## Yersinia pestis miaB (tRNA-2-methylthio-N(6)-dimethylallyladenosine synthase)

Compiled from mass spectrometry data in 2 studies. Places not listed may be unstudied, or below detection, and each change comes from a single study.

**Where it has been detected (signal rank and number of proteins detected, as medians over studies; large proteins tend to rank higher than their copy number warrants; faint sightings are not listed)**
cultured cells [#710 of 1600 (1 study)]
flea proventriculus (Yersinia pestis with Xenopsylla cheopis) [#680 of 1300 (1 study)]

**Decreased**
Yersinia pestis KIM10+ grown in LB broth at 37 °C to mid-exponential phase | hdfR deletion vs wild type, grown at 37 °C | 2.4-fold (n=5)